Dehydrogenase (SCO3478), Streptomyces coelicolor

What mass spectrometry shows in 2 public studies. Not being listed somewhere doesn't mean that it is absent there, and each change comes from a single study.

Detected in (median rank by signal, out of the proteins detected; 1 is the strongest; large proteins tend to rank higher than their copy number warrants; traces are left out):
• cultured cells: no. 920 of 2000 (2 studies, 500 to 1300)

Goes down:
• strain 8H1B vs wild type [Streptomyces coelicolor colonies grown on SFM agar]: 3.2-fold (n=3)
• strain 9H1A vs wild type [Streptomyces coelicolor colonies grown on SFM agar]: 4.7-fold (n=3)
• strain 9H1B vs wild type [Streptomyces coelicolor colonies grown on SFM agar]: 4.6-fold (n=3)
• atrA overexpression vs empty vector, both in scbA deletion strain, 27 h [Streptomyces coelicolor A3(2) scbA deletion strains grown on solid 79NG medium]: 2.3-fold (n=3)